Slh, Protein sly1 homolog in Drosophila melanogaster

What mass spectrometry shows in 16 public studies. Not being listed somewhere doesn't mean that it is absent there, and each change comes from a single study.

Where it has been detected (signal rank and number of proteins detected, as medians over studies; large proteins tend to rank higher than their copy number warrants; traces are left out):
male accessory gland  #310 of 1500 (1 study)
prepupa  #1100 of 6900 (1 study)
S2R+ cells  #1200 of 4200 (1 study)
midgut  #920 of 2400 (1 study)
larva  #1600 of 5100 (2 studies, 1400 to 1800)
testis  #1700 of 5700 (1 study)
head  #2100 of 4600 (4 studies, 640 to 2800)
whole body  #2500 of 4900 (2 studies, 1800 to 3200)

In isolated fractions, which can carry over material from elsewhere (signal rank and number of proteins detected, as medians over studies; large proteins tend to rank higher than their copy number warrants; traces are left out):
S2 cells, lipid droplets  #350 of 4100 (1 study)

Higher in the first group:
dissected guts of adult female Drosophila melanogaster | P. entomophila infection (16 h) vs uninfected | 1.9x (n=5)

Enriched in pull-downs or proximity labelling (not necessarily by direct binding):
streptavidin pull-downs of biotinylated proteins from flies with pan-neuronal expression of TurboID-Rab2 | active TurboID-Rab2 Q65L vs inactive TurboID-Rab2 S20N | 2.4x (n=4)
streptavidin pull-downs of biotinylated proteins from Drosophila S2 cells | dSTING-MiniTurbo pull-down vs EGFP control | 3.1x (n=6)
streptavidin pull-downs from testes lysates of Drosophila expressing GFP nanobody-TurboID | Cmb:GFP with GFP nanobody-TurboID vs flies without Cmb:GFP | 2.2x (n=3)